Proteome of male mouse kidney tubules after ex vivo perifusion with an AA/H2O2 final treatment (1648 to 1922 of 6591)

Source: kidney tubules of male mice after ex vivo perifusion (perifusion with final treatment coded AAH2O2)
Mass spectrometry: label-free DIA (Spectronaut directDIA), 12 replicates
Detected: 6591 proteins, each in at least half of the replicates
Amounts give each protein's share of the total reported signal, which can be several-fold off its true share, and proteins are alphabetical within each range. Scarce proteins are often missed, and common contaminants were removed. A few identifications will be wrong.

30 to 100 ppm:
APOBEC1 complementation factor (A1cf) [Q5YD48]
ATP-binding cassette sub-family F member 2 (Abcf2) [Q99LE6]
Angiotensin-converting enzyme (Ace) [P09470]
Apoptotic chromatin condensation inducer in the nucleus (Acin1) [Q9JIX8]
2-amino-3-carboxymuconate-6-semialdehyde decarboxylase (Acmsd) [Q8R519]
Low molecular weight phosphotyrosine protein phosphatase (Acp1) [Q9D358]
Acylphosphatase-2 (Acyp2) [P56375]
AarF domain-containing protein kinase 1 (Adck1) [Q9D0L4]
Acylglycerol kinase, mitochondrial (Agk) [Q9ESW4]
S-adenosylhomocysteine hydrolase-like protein 1 (Ahcyl1) [Q80SW1]
AHNAK nucleoprotein (Ahnak) [E9Q616]
A-kinase anchor protein 1, mitochondrial (Akap1) [O08715]
Aldehyde dehydrogenase family 16 member A1 (Aldh16a1) [Q571I9]
THO complex subunit 4 (Alyref) [O08583]
AP-1 complex subunit sigma-1A (Ap1s1) [P61967]
AP-3 complex subunit beta-1 (Ap3b1) [Q9Z1T1]
PRA1 family protein 3 (Arl6ip5) [Q8R5J9]
Actin-related protein 2/3 complex subunit 5-like protein (Arpc5l) [Q9D898]
Beta-arrestin-1 (Arrb1) [Q8BWG8]
Arf-GAP with SH3 domain, ANK repeat and PH domain-containing protein 2 (Asap2) [Q7SIG6]
Plasma membrane calcium-transporting ATPase 4 (Atp2b4) [Q6Q477]
V-type proton ATPase subunit d 2 (Atp6v0d2) [Q80SY3]
Basal cell adhesion molecule (Bcam) [Q9R069]
Branched-chain alpha-ketoacid dehydrogenase kinase (Bckdk) [O55028]
Biogenesis of lysosome-related organelles complex 1 subunit 2 (Bloc1s2) [Q9CWG9]
Calmodulin-like protein 4 (Calml4) [Q91WQ9]
Calumenin (Calu) [O35887]
Calpain small subunit 1 (Capns1) [O88456]
Peripheral plasma membrane protein CASK (Cask) [O70589]
Caveolae-associated protein 1 (Cavin1) [O54724]
PAT complex subunit CCDC47 (Ccdc47) [Q9D024]
CD9 antigen (Cd9) [P40240]
CDP-diacylglycerol--inositol 3-phosphatidyltransferase (Cdipt) [Q8VDP6]
Ceramide synthase 2 (Cers2) [Q924Z4]
Carboxylesterase 1E (Ces1e) [Q64176]
Cell growth regulator with EF hand domain protein 1 (Cgref1) [Q8R1U2]
Charged multivesicular body protein 1B2 (Chmp1b2) [Q9CQD4]
Lipid transferase CIDEB (Cideb) [O70303]
Claudin-19 (Cldn19) [Q9ET38]
Chloride intracellular channel protein 5 (Clic5) [Q8BXK9]
Calmin (Clmn) [Q8C5W0]
Cordon-bleu protein-like 1 (Cobll1) [Q3UMF0]
Coatomer subunit epsilon (Cope) [O89079]
COP9 signalosome complex subunit 2 (Cops2) [P61202]
COP9 signalosome complex subunit 4 (Cops4) [O88544]
COP9 signalosome complex subunit 5 (Cops5) [O35864]
Coenzyme Q-binding protein COQ10 homolog B, mitochondrial (Coq10b) [Q3THF9]
Cytochrome c oxidase subunit 5A, mitochondrial (Cox5a) [P12787]
Serine/threonine-protein phosphatase CPPED1 (Cpped1) [Q8BFS6]
Cleavage and polyadenylation specificity factor subunit 6 (Cpsf6) [Q6NVF9]
Cysteine-rich protein 2 (Crip2) [Q9DCT8]
Ketimine reductase mu-crystallin (Crym) [O54983]
Cold shock domain-containing protein E1 (Csde1) [Q91W50]
Cathepsin B (Ctsb) [P10605]
Aspartate--tRNA ligase, mitochondrial (Dars2) [Q8BIP0]
Acyl-CoA-binding protein (Dbi) [P31786]
Aromatic-L-amino-acid decarboxylase (Ddc) [O88533]
Probable ATP-dependent RNA helicase DDX6 (Ddx6) [P54823]
Dehydrogenase/reductase SDR family member 7B (Dhrs7b) [Q99J47]
DnaJ homolog subfamily C member 11 (Dnajc11) [Q5U458]
Dipeptidyl peptidase 3 (Dpp3) [Q99KK7]
Thymidylate kinase (Dtymk) [P97930]
Eukaryotic translation initiation factor 2 subunit 2 (Eif2s2) [Q99L45]
Eukaryotic translation initiation factor 3 subunit B (Eif3b) [Q8JZQ9]
Eukaryotic translation initiation factor 3 subunit H (Eif3h) [Q91WK2]
Eukaryotic translation initiation factor 3 subunit I (Eif3i) [Q9QZD9]
Eukaryotic translation initiation factor 3 subunit J-A (Eif3j1/Eif3j2) [Q3UGC7]
Eukaryotic translation initiation factor 4B (Eif4b) [Q8BGD9]
Elongin-C (Eloc) [P83940]
Elongator complex protein 1 (Elp1) [Q7TT37]
ER membrane protein complex subunit 8 (Emc8) [O70378]
Ectonucleotide pyrophosphatase/phosphodiesterase family member 3 (Enpp3) [Q6DYE8]
Band 4.1-like protein 5 (Epb41l5) [Q8BGS1]
Epidermal growth factor receptor kinase substrate 8-like protein 2 (Eps8l2) [Q99K30]
Eukaryotic peptide chain release factor subunit 1 (Etf1) [Q8BWY3]
40-kDa huntingtin-associated protein (F8a1) [Q00558]
Fatty acid-binding protein, adipocyte (Fabp4) [P04117]
Protein FAM50A (Fam50a) [Q9WV03]
FAST kinase domain-containing protein 2, mitochondrial (Fastkd2) [Q922E6]
Fibrinogen gamma chain (Fgg) [Q8VCM7]
Four and a half LIM domains protein 3 (Fhl3) [Q9R059]
Peptidyl-prolyl cis-trans isomerase FKBP11 (Fkbp11) [Q9D1M7]
Dimethylaniline monooxygenase [N-oxide-forming] 4 (Fmo4) [Q8VHG0]
FAD-dependent oxidoreductase domain-containing protein 1 (Foxred1) [Q3TQB2]
Ras GTPase-activating protein-binding protein 1 (G3bp1) [P97855]
Glucose-6-phosphate 1-dehydrogenase X (G6pdx) [Q00612]
N-acetylgalactosamine kinase (Galk2) [Q68FH4]
Polypeptide N-acetylgalactosaminyltransferase 11 (Galnt11) [Q921L8]
Neutral alpha-glucosidase C (Ganc) [Q8BVW0]
H/ACA ribonucleoprotein complex subunit 1 (Gar1) [Q9CY66]
Ribosome-releasing factor 2, mitochondrial (Gfm2) [Q8R2Q4]
Beta-galactosidase-1-like protein (Glb1l) [Q8VC60]
Glutaredoxin-3 (Glrx3) [Q9CQM9]
GMP reductase 1 (Gmpr) [Q9DCZ1]
Guanine nucleotide-binding protein subunit alpha-13 (Gna13) [P27601]
COP9 signalosome complex subunit 1 (Gps1) [Q99LD4]
Growth factor receptor-bound protein 2 (Grb2) [Q60631]
Glutathione S-transferase omega-1 (Gsto1) [O09131]
General transcription factor 3C polypeptide 4 (Gtf3c4) [Q8BMQ2]
Guanylate kinase (Guk1) [Q64520]
Beta-glucuronidase (Gusb) [P12265]
Protein deacetylase HDAC6 (Hdac6) [Q9Z2V5]
Hepatocyte growth factor-regulated tyrosine kinase substrate (Hgs) [Q99LI8]
High mobility group protein B2 (Hmgb2) [P30681]
HCLS1-binding protein 3 (Hs1bp3) [Q3TC93]
Heat shock 70 kDa protein 1B (Hspa1b/Hspa1a) [P17879]
Serine protease HTRA2, mitochondrial (Htra2) [Q9JIY5]
Interleukin enhancer-binding factor 3 (Ilf3) [Q9Z1X4]
Isochorismatase domain-containing protein 2A (Isoc2a) [P85094]
IST1 homolog (Ist1) [Q9CX00]
Inositol 1,4,5-trisphosphate-gated calcium channel ITPR1 (Itpr1) [P11881]
Iodotyrosine deiodinase 1 (Iyd) [Q9DCX8]
Lysine--tRNA ligase (Kars1) [Q99MN1]
Klotho (Kl) [O35082]
Keratin, type II cytoskeletal 7 (Krt7) [Q9DCV7]
Kynurenine--oxoglutarate transaminase 3 (Kyat3) [Q71RI9]
Ladinin-1 (Lad1) [P57016]
DISP complex protein LRCH3 (Lrch3) [Q8BVU0]
U6 snRNA-associated Sm-like protein LSm6 (Lsm6) [P62313]
Mannosyl-oligosaccharide 1,2-alpha-mannosidase IA (Man1a1) [P45700]
Microtubule-associated protein 4 (Map4) [P27546]
Malignant T-cell-amplified sequence 1 (Mcts1) [Q9DB27]
Melanoma inhibitory activity protein 2 (Mia2) [Q91ZV0]
Ubiquitin carboxyl-terminal hydrolase MINDY-1 (Mindy1) [Q76LS9]
Methylthioribose-1-phosphate isomerase (Mri1) [Q9CQT1]
rRNA methyltransferase 3, mitochondrial (Mrm3) [Q5ND52]
Large ribosomal subunit protein uL13m (Mrpl13) [Q9D1P0]
Large ribosomal subunit protein uL2m (Mrpl2) [Q9D773]
Large ribosomal subunit protein bL21m (Mrpl21) [Q9D1N9]
Large ribosomal subunit protein bL32m (Mrpl32) [Q9DCI9]
Large ribosomal subunit protein mL41 (Mrpl41) [Q9CQN7]
Large ribosomal subunit protein mL44 (Mrpl44) [Q9CY73]
Large ribosomal subunit protein mL53 (Mrpl53) [Q9D1H8]
Large ribosomal subunit protein mL62 (Mrpl58) [Q8R035]
Small ribosomal subunit protein bS16m (Mrps16) [Q9CPX7]
Small ribosomal subunit protein mS40 (Mrps18b) [Q99N84]
Small ribosomal subunit protein mS34 (Mrps34) [Q9JIK9]
Small ribosomal subunit protein mS35 (Mrps35) [Q8BJZ4]
Small ribosomal subunit protein bS6m (Mrps6) [P58064]
Small ribosomal subunit protein uS9m (Mrps9) [Q9D7N3]
Metastasis-associated protein MTA2 (Mta2) [Q9R190]
S-methyl-5'-thioadenosine phosphorylase (Mtap) [Q9CQ65]
Mitochondrial fission regulator 1-like (Mtfr1l) [Q9CWE0]
Major urinary protein 20 (Mup20) [Q5FW60]
Major urinary protein 3 (Mup3) [P04939]
Major urinary protein 8 (Mup8) [E9PVW0]
Major vault protein (Mvp) [Q9EQK5]
Myosin-14 (Myh14) [Q6URW6]
Unconventional myosin-Ia (Myo1a) [O88329]
Unconventional myosin-VIIb (Myo7b) [Q99MZ6]
Myogenesis-regulating glycosidase (Myorg) [Q69ZQ1]
N-alpha-acetyltransferase 15, NatA auxiliary subunit (Naa15) [Q80UM3]
Nicotinate phosphoribosyltransferase (Naprt) [Q8CC86]
Nck-associated protein 1 (Nckap1) [P28660]
Nuclear receptor corepressor 2 (Ncor2) [Q9WU42]
Nicastrin (Ncstn) [P57716]
Protein NDRG2 (Ndrg2) [Q9QYG0]
Protein NDRG3 (Ndrg3) [Q9QYF9]
Ubiquitin-like protein NEDD8 (Nedd8) [P29595]
Nidogen-2 (Nid2) [O88322]
Non-POU domain-containing octamer-binding protein (Nono) [Q99K48]
Nucleolar protein 56 (Nop56) [Q9D6Z1]
Probable aminopeptidase NPEPL1 (Npepl1) [Q6NSR8]
Cytosolic Fe-S cluster assembly factor NUBP2 (Nubp2) [Q9R061]
NudC domain-containing protein 2 (Nudcd2) [Q9CQ48]
Diphosphoinositol polyphosphate phosphohydrolase 2 (Nudt4) [Q8R2U6]
Nuclear transport factor 2 (Nutf2) [P61971]
Protein odr-4 homolog (Odr4) [Q4PJX1]
Optic atrophy 3 protein homolog (Opa3) [Q505D7]
Osteoclast-stimulating factor 1 (Ostf1) [Q62422]
Ubiquitin thioesterase OTUB1 (Otub1) [Q7TQI3]
Bifunctional 3'-phosphoadenosine 5'-phosphosulfate synthase 1 (Papss1) [Q60967]
Phosphoenolpyruvate carboxykinase [GTP], mitochondrial (Pck2) [Q8BH04]
Prenylcysteine oxidase 1 (Pcyox1) [Q9CQF9]
28 kDa heat- and acid-stable phosphoprotein (Pdap1) [Q3UHX2]
Prefoldin subunit 5 (Pfdn5) [Q9WU28]
Serine/threonine-protein phosphatase PGAM5, mitochondrial (Pgam5) [Q8BX10]
Phosphatase and actin regulator 1 (Phactr1) [Q2M3X8]
GPI-anchor transamidase component PIGS (Pigs) [Q6PD26]
Pyruvate kinase PKLR (Pklr) [P53657]
Plakophilin-4 (Pkp4) [Q68FH0]
Plectin (Plec) [Q9QXS1]
Plastin-1 (Pls1) [Q3V0K9]
Plexin-B2 (Plxnb2) [B2RXS4]
Pyridoxine-5'-phosphate oxidase (Pnpo) [Q91XF0]
Processing of 1, ribonuclease P/MRP family, (S. cerevisiae) (Pop1) [Q8K205]
Serine/threonine-protein phosphatase PP1-gamma catalytic subunit (Ppp1cc) [P63087]
Ribose-phosphate pyrophosphokinase 2 (Prps2) [Q9CS42]
Proteasome subunit beta type-2 (Psmb2) [Q9R1P3]
Proteasome subunit beta type-8 (Psmb8) [P28063]
26S proteasome non-ATPase regulatory subunit 5 (Psmd5) [Q8BJY1]
Phosphatidylserine synthase 2 (Ptdss2) [Q9Z1X2]
Prostaglandin E synthase (Ptges) [Q9JM51]
Serine/threonine-protein phosphatase 2A activator (Ptpa) [P58389]
Transcriptional regulator protein Pur-beta (Purb) [O35295]
Peroxisomal membrane protein 4 (Pxmp4) [Q9JJW0]
Pyrroline-5-carboxylate reductase 3 (Pycr3) [Q9DCC4]
Glycogen phosphorylase, brain form (Pygb) [Q8CI94]
Partner of Y14 and mago (Pym1) [Q8CHP5]
KH domain-containing RNA-binding protein QKI (Qki) [Q9QYS9]
Nicotinate-nucleotide pyrophosphorylase [carboxylating] (Qprt) [Q91X91]
Ras-related protein Rab-17 (Rab17) [P35292]
Ras-related protein Rab-22A (Rab22a) [P35285]
Prenylated Rab acceptor protein 1 (Rabac1) [Q9Z0S9]
RNA-binding protein Raly (Raly) [Q64012]
Ran GTPase-activating protein 1 (Rangap1) [P46061]
Ras-related protein Rap-1b (Rap1b) [Q99JI6]
N-acylglucosamine 2-epimerase (Renbp) [P82343]
Telomere-associated protein RIF1 (Rif1) [Q6PR54]
Ras-related protein R-Ras2 (Rras2) [P62071]
Secretory carrier-associated membrane protein 2 (Scamp2) [Q9ERN0]
Protein scribble homolog (Scrib) [Q80U72]
Protein SEC13 homolog (Sec13) [Q9D1M0]
Protein transport protein Sec16A (Sec16a) [E9QAT4]
Vesicle-trafficking protein SEC22b (Sec22b) [O08547]
Protein transport protein Sec23B (Sec23b) [Q9D662]
Protein transport protein Sec24A (Sec24a) [Q3U2P1]
Septin-7 (Septin7) [O55131]
SERPINE1 mRNA-binding protein 1 (Serbp1) [Q9CY58]
Alpha-1-antitrypsin 1-1 (Serpina1a/Serpina1c) [P07758]
Leukocyte elastase inhibitor A (Serpinb1a) [Q9D154]
Splicing factor 3A subunit 1 (Sf3a1) [Q8K4Z5]
Splicing factor 3B subunit 1 (Sf3b1) [Q99NB9]
Serine/threonine-protein kinase Sgk2 (Sgk2) [Q9QZS5]
Single Ig IL-1-related receptor (Sigirr) [Q9JLZ8]
Solute carrier family 12 member 2 (Slc12a2) [P55012]
Monocarboxylate transporter 1 (Slc16a1) [P53986]
Monocarboxylate transporter 12 (Slc16a12) [Q8BGC3]
Solute carrier family 22 member 22 (Slc22a22) [Q8R0S9]
Acetyl-coenzyme A transporter 1 (Slc33a1) [Q99J27]
Large neutral amino acids transporter small subunit 4 (Slc43a2) [Q8CGA3]
Y+L amino acid transporter 1 (Slc7a7) [Q9Z1K8]
Sodium/calcium exchanger 1 (Slc8a1) [P70414]
Sodium/hydrogen exchanger 3 (Slc9a3) [G3X939]
SWI/SNF-related matrix-associated actin-dependent regulator of chromatin subfamily A member 5 (Smarca5) [Q91ZW3]
Gene model 561, (NCBI) (Smim26) [Q3V460]
Synaptosomal-associated protein 29 (Snap29) [Q9ERB0]
U1 small nuclear ribonucleoprotein A (Snrpa) [Q62189]
Sorting nexin-1 (Snx1) [Q9WV80]
Sorting nexin-29 (Snx29) [Q9D3S3]
Sorting nexin-9 (Snx9) [Q91VH2]
Serine protease inhibitor Kazal-type 1 (Spink1) [P09036]
Signal recognition particle 14 kDa protein (Srp14) [P16254]
Signal recognition particle subunit SRP72 (Srp72) [F8VQC1]
SUN domain-containing ossification factor (Suco) [Q8C341]
Small ubiquitin-related modifier 3 (Sumo3) [Q9Z172]
ATP-dependent RNA helicase SUPV3L1, mitochondrial (Supv3l1) [Q80YD1]
Transgelin (Tagln) [P37804]
Tubulin-folding cofactor B (Tbcb) [Q9D1E6]
FAST kinase domain-containing protein 4 (Tbrg4) [Q91YM4]
Serotransferrin (Tf) [Q921I1]
Mitochondrial import inner membrane translocase subunit Tim17-B (Timm17b) [Q9Z0V7]
Talin-2 (Tln2) [Q71LX4]
Bax inhibitor 1 (Tmbim6) [Q9D2C7]
Transmembrane p24 trafficking protein 7 (Tmed7) [D3YZZ5]
Transmembrane protein 135 (Tmem135) [Q9CYV5]
Transmembrane protein 176B (Tmem176b) [Q9R1Q6]
Transmembrane protein 214 (Tmem214) [Q8BM55]
Transmembrane protein 65 (Tmem65) [Q4VAE3]
Transmembrane protein 70, mitochondrial (Tmem70) [Q921N7]
Trimethyllysine dioxygenase, mitochondrial (Tmlhe) [Q91ZE0]
Two pore calcium channel protein 1 (Tpcn1) [Q9EQJ0]
Tumor protein D54 (Tpd52l2) [Q9CYZ2]
Translationally-controlled tumor protein (Tpt1) [P63028]
Trafficking protein particle complex subunit 3 (Trappc3) [O55013]
Trafficking protein particle complex subunit 4 (Trappc4) [Q9ES56]
Tumor susceptibility gene 101 protein (Tsg101) [Q61187]
Splicing factor U2AF 65 kDa subunit (U2af2) [P26369]
SUMO-activating enzyme subunit 2 (Uba2) [Q9Z1F9]
Ubiquitin-conjugating enzyme E2 D3 (Ube2d3/Ube2d2) [P61079]
Uridine 5'-monophosphate synthase (Umps) [P13439]
Protein VAC14 homolog (Vac14) [Q80WQ2]
Vacuolar protein-sorting-associated protein 25 (Vps25) [Q9CQ80]
Exportin-7 (Xpo7) [Q9EPK7]
Zyxin (Zyx) [Q62523]